# Oryza sativa glutathione transferase (Os01g0369700) [A0A0P0V353]

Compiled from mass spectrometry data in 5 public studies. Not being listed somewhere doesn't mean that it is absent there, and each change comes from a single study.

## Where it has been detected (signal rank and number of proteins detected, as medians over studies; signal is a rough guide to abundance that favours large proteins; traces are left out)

cultured cells	no. 540 of 1900 (1 study)
seedling	no. 2600 of 4200 (1 study)
leaf	no. 4100 of 7500 (3 studies, 2800 to 4200)